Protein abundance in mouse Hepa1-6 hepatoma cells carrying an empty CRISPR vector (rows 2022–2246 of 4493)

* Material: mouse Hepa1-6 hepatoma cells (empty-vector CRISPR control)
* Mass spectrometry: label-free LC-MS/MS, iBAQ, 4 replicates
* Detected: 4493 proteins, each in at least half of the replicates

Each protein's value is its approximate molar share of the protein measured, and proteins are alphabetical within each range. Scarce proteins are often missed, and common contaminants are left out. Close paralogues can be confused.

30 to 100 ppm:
8430410A17Rik (UPF0361 protein C3orf37 homolog); Acaa1a (3-ketoacyl-CoA thiolase A, peroxisomal); Acbd3 (Golgi resident protein GCP60); Acly (ATP-citrate synthase); Acsl4 (Long-chain-fatty-acid--CoA ligase 4); Acy3 (N-acyl-aromatic-L-amino acid amidohydrolase (carboxylate-forming)); Add3 (Gamma-adducin); Adprhl2 (poly(ADP-ribose) glycohydrolase ARH3); Akt1s1 (Proline-rich AKT1 substrate 1); Alg5 (Dolichyl-phosphate beta-glucosyltransferase); Ano6 (Anoctamin-6); Ap1m1 (AP-1 complex subunit mu-1); Ap2b1 (AP-2 complex subunit beta); Apmap (Adipocyte plasma membrane-associated protein); Apool (MICOS complex subunit Mic27); Arfgap1 (ADP-ribosylation factor GTPase-activating protein 1); Arih2 (E3 ubiquitin-protein ligase ARIH2); Asb6 (Ankyrin repeat and SOCS box protein 6); Atg5 (Autophagy protein 5); Atg7 (Ubiquitin-like modifier-activating enzyme ATG7); Athl1 (acid trehalase-like protein 1); Atp1a1 (Sodium/potassium-transporting ATPase subunit alpha-1); Aven (Cell death regulator Aven); BC017158 (UPF0420 protein C16orf58 homolog).
Bdh1 (D-beta-hydroxybutyrate dehydrogenase, mitochondrial); Bet1l (BET1-like protein); Birc5 (Baculoviral IAP repeat-containing protein 5); Bnip1 (Vesicle transport protein SEC20); Bop1 (Ribosome biogenesis protein BOP1); Bsdc1 (BSD domain-containing protein 1); Bzw2 (basic leucine zipper and W2 domain-containing protein 2); Capn2 (Calpain-2 catalytic subunit); Cdk7 (Cyclin-dependent kinase 7); Chmp2a (Charged multivesicular body protein 2a); Cnot2 (CCR4-NOT transcription complex subunit 2); Cnot3 (CCR4-NOT transcription complex subunit 3); Cnot7 (CCR4-NOT transcription complex subunit 7); Comtd1 (Catechol O-methyltransferase domain-containing protein 1); Cops5 (COP9 signalosome complex subunit 5); Coq3 (Ubiquinone biosynthesis O-methyltransferase, mitochondrial); Cox15 (Heme A synthase COX15); Cpped1 (Serine/threonine-protein phosphatase CPPED1); Cpsf1 (Cleavage and polyadenylation specificity factor subunit 1); Cpt2 (Carnitine O-palmitoyltransferase 2, mitochondrial); Crcp (DNA-directed RNA polymerase III subunit RPC9); Crtc2 (CREB-regulated transcription coactivator 2); Cstf2 (Cleavage stimulation factor subunit 2); Ctgf (connective tissue growth factor precursor).
Cth (Cystathionine gamma-lyase); Cyth2 (Cytohesin-2); Dcn (Decorin); Ddx1 (ATP-dependent RNA helicase DDX1); Ddx18 (ATP-dependent RNA helicase DDX18); Ddx47 (Probable ATP-dependent RNA helicase DDX47); Dnajc10 (DnaJ homolog subfamily C member 10); Dnajc21 (DnaJ homolog subfamily C member 21); Dnajc24 (DnaJ homolog subfamily C member 24); Dnajc9 (DnaJ homolog subfamily C member 9); Dph2 (2-(3-amino-3-carboxypropyl)histidine synthase subunit 2); Dph5 (Diphthine methyl ester synthase); Dscr3 (Down syndrome critical region protein 3 homolog); Ech1 (Delta(3,5)-Delta(2,4)-dienoyl-CoA isomerase, mitochondrial); Echdc3 (Enoyl-CoA hydratase domain-containing protein 3, mitochondrial); Eif2b1 (Translation initiation factor eIF2B subunit alpha); Eif2b2 (Translation initiation factor eIF2B subunit beta); Eif3a (Eukaryotic translation initiation factor 3 subunit A); Eml1 (Echinoderm microtubule-associated protein-like 1); Eml3 (Echinoderm microtubule-associated protein-like 3); Ephx1 (Epoxide hydrolase 1); Eprs (bifunctional glutamate/proline--tRNA ligase); Erlin2 (Erlin-2); Ermp1 (Endoplasmic reticulum metallopeptidase 1).
Exosc3 (Exosome complex component RRP40); Exosc5 (Exosome complex component RRP46); Fam114a1 (Protein Noxp20); Fam175b (BRISC complex subunit Abro1); Fam98a (Protein FAM98A); Fam98b (Protein FAM98B); Fxr1 (RNA-binding protein FXR1); G3bp2 (Ras GTPase-activating protein-binding protein 2); Gart (Trifunctional purine biosynthetic protein adenosine-3); Gcat (2-amino-3-ketobutyrate coenzyme A ligase, mitochondrial); Ggcx (Vitamin K-dependent gamma-carboxylase); Glt25d1 (procollagen galactosyltransferase 1 precursor); Gm14680 (spermine synthase-like); Gmppa (Mannose-1-phosphate guanylyltransferase regulatory subunit alpha); Gna13 (Guanine nucleotide-binding protein subunit alpha-13); Gnai3 (Guanine nucleotide-binding protein G(i) subunit alpha-3); Gpn1 (GPN-loop GTPase 1); Grb2 (Growth factor receptor-bound protein 2); Gse1 (Genetic suppressor element 1); Gtf2h4 (General transcription factor IIH subunit 4); Gtpbp1 (GTP-binding protein 1); Hmgcl (Hydroxymethylglutaryl-CoA lyase, mitochondrial); Hnrnpr (heterogeneous nuclear ribonucleoprotein R isoform a); Ik (Protein Red).
Impdh1 (Inosine-5'-monophosphate dehydrogenase 1); Irf3 (Interferon regulatory factor 3); Irgm1 (Immunity-related GTPase family M protein 1); Junb (Transcription factor JunB); Kdelc2 (KDEL (Lys-Asp-Glu-Leu) containing 2 protein precursor); Kpna3 (Importin subunit alpha-4); Lamtor2 (Ragulator complex protein LAMTOR2); Larp4 (La-related protein 4); Lars (leucine--tRNA ligase, cytoplasmic); Lmnb2 (Lamin-B2); Lnp (protein lunapark isoform a); LOC100862446 (ferritin light chain 1-like isoform 3); Lpp (Lipoma-preferred partner homolog); Lsr (Lipolysis-stimulated lipoprotein receptor); Lta4h (Leukotriene A-4 hydrolase); Map2k2 (Dual specificity mitogen-activated protein kinase kinase 2); Mapre2 (Microtubule-associated protein RP/EB family member 2); Maz (Myc-associated zinc finger protein); Mboat7 (Membrane-bound acylglycerophosphatidylinositol O-acyltransferase MBOAT7); Mcat (Malonyl-CoA-acyl carrier protein transacylase, mitochondrial); Mcm6 (DNA replication licensing factor MCM6); Mcts1 (Malignant T-cell-amplified sequence 1); Metap2 (Methionine aminopeptidase 2); Mgmt (Methylated-DNA--protein-cysteine methyltransferase).
Mospd2 (Motile sperm domain-containing protein 2); Mrpl9 (Large ribosomal subunit protein bL9m); Mrps11 (Small ribosomal subunit protein uS11m); Mthfd1 (C-1-tetrahydrofolate synthase, cytoplasmic); Mtif3 (Translation initiation factor IF-3, mitochondrial); Myst2 (histone acetyltransferase KAT7 isoform 1); Naa40 (N-alpha-acetyltransferase 40); Ncln (BOS complex subunit NCLN); ND4 (NADH dehydrogenase subunit 4); Ndufa9 (NADH dehydrogenase [ubiquinone] 1 alpha subcomplex subunit 9, mitochondrial); Nedd1 (Protein NEDD1); Nfic (Nuclear factor 1 C-type); Ngdn (Neuroguidin); Nmnat1 (Nicotinamide/nicotinic acid mononucleotide adenylyltransferase 1); Noc2l (Nucleolar complex protein 2 homolog); Nqo1 (NAD(P)H dehydrogenase [quinone] 1); Nsun2 (RNA cytosine C(5)-methyltransferase NSUN2); Nucb1 (Nucleobindin-1); Nufip2 (FMR1-interacting protein NUFIP2); Nup98 (Nuclear pore complex protein Nup98-Nup96); Nxf1 (Nuclear RNA export factor 1); Ociad1 (OCIA domain-containing protein 1); Ogdh (2-oxoglutarate dehydrogenase complex component E1); Pck2 (Phosphoenolpyruvate carboxykinase [GTP], mitochondrial).
Pcyt2 (Ethanolamine-phosphate cytidylyltransferase); Pdcd6ip (Programmed cell death 6-interacting protein); Pdia5 (Protein disulfide-isomerase A5); Pdxk (Pyridoxal kinase); Pfkp (ATP-dependent 6-phosphofructokinase, platelet type); Pgap1 (GPI inositol-deacylase); Pgm1 (Phosphoglucomutase-1); Pgm3 (Phosphoacetylglucosamine mutase); Phax (Phosphorylated adapter RNA export protein); Pitrm1 (Presequence protease, mitochondrial); Pmpca (Mitochondrial-processing peptidase subunit alpha); Pmvk (Phosphomevalonate kinase); Pnn (Pinin); Ppil3 (Peptidyl-prolyl cis-trans isomerase-like 3); Ppm1f (Protein phosphatase 1F); Ppp1cb (Serine/threonine-protein phosphatase PP1-beta catalytic subunit); Ppp1r12a (Protein phosphatase 1 regulatory subunit 12A); Ppt1 (Palmitoyl-protein thioesterase 1); Prpf4 (U4/U6 small nuclear ribonucleoprotein Prp4); Prpf40a (Pre-mRNA-processing factor 40 homolog A); Prpsap1 (Phosphoribosyl pyrophosphate synthase-associated protein 1); Psen1 (Presenilin-1); Psmg2 (Proteasome assembly chaperone 2); Ptpn6 (Tyrosine-protein phosphatase non-receptor type 6).
Qtrtd1 (queuine tRNA-ribosyltransferase subunit QTRTD1); Rad23a (UV excision repair protein RAD23 homolog A); Ranbp3 (Ran-binding protein 3); Ranbp9 (Ran-binding protein 9); Rap2c (Ras-related protein Rap-2c); Rbm17 (Splicing factor 45); Rbm27 (RNA-binding protein 27); Rbpj (Recombining binding protein suppressor of hairless); Rcor1 (REST corepressor 1); Rdx (Radixin); Rela (Transcription factor p65); Renbp (N-acylglucosamine 2-epimerase); Rexo2 (Oligoribonuclease, mitochondrial); Rilpl2 (RILP-like protein 2); Riok2 (Serine/threonine-protein kinase RIO2); Rraga (Ras-related GTP-binding protein A); Rsrc1 (Serine/Arginine-related protein 53); Rwdd4a (RWD domain-containing protein 4); Safb (Scaffold attachment factor B1); Samhd1 (Deoxynucleoside triphosphate triphosphohydrolase SAMHD1); Sec23b (Protein transport protein Sec23B); Sfxn3 (Sideroflexin-3); Sh3kbp1 (SH3 domain-containing kinase-binding protein 1); Shoc2 (Leucine-rich repeat protein SHOC-2).
Slc25a11 (Mitochondrial 2-oxoglutarate/malate carrier protein); Slc25a21 (Mitochondrial 2-oxodicarboxylate carrier); Smap1 (Stromal membrane-associated protein 1); Smyd2 (N-lysine methyltransferase SMYD2); Snw1 (SNW domain-containing protein 1); Spryd4 (SPRY domain-containing protein 4); Sqstm1 (Sequestosome-1); Szrd1 (SUZ RNA-binding domain-containing); Tbcb (Tubulin-folding cofactor B); Thrap3 (Thyroid hormone receptor-associated protein 3); Thumpd3 (tRNA (guanine(6)-N(2))-methyltransferase THUMP3); Tmem214 (Transmembrane protein 214); Trappc5 (Trafficking protein particle complex subunit 5); Trim32 (E3 ubiquitin-protein ligase TRIM32); Tsen54 (tRNA-splicing endonuclease subunit Sen54); Tsnax (Translin-associated protein X); Ttc35 (ER membrane protein complex subunit 2); Uap1l1 (UDP-N-acetylhexosamine pyrophosphorylase-like protein 1); Uba3 (NEDD8-activating enzyme E1 catalytic subunit); Ubap2 (Ubiquitin-associated protein 2); Ubp1 (Upstream-binding protein 1); Ugcg (Ceramide glucosyltransferase); Uqcc (ubiquinol-cytochrome c reductase complex chaperone CBP3 homolog); Urgcp (Up-regulator of cell proliferation).
Utp15 (U3 small nucleolar RNA-associated protein 15 homolog); Vamp7 (Vesicle-associated membrane protein 7); Vps26a (Vacuolar protein sorting-associated protein 26A); Wasf2 (Actin-binding protein WASF2); Wdr48 (WD repeat-containing protein 48); Wdr55 (WD repeat-containing protein 55); Wdr75 (WD repeat-containing protein 75); Zfand5 (AN1-type zinc finger protein 5); Zfx (Zinc finger X-chromosomal protein).